## MAPK10 Stress-activated protein kinase JNK in Macaca fascicularis

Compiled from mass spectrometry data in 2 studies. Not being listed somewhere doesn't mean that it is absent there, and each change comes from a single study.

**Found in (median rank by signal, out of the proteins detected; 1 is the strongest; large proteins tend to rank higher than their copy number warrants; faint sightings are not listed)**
* cerebral cortex — no. 1400 of 5300 (1 study)
* spinal cord — no. 1700 of 5200 (1 study)

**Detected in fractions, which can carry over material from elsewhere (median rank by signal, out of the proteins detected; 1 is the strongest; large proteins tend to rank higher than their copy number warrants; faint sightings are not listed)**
* cerebral cortex, synaptosomes — no. 930 of 7900 (1 study)